VIT_13s0019g00510 – 2-oxoglutarate dehydrogenase, mitochondrial, Vitis vinifera

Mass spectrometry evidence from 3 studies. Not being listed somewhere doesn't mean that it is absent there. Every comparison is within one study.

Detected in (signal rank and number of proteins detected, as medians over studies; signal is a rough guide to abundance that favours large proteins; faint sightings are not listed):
- berry skin (Vitis vinifera with Vitis labrusca) | rank 49 of 820 (1 study)
- berry skin | rank 57 of 1000 (1 study)
- berry skin (Vitis vinifera with Vitis berlandieri with Vitis riparia) | rank 75 of 1000 (1 study)
- leaf (Vitis vinifera with Grapevine red blotch virus) | rank 280 of 3000 (1 study)
- leaf | rank 330 of 2900 (1 study)
- young leaf | rank 320 of 2400 (1 study)
- young leaf (Vitis vinifera with Grapevine red blotch virus) | rank 330 of 2400 (1 study)
- leaf petiole (Vitis vinifera with Grapevine red blotch virus) | rank 640 of 4000 (1 study)
- berry mesocarp | rank 440 of 1400 (1 study)
- leaf petiole | rank 1000 of 3900 (1 study)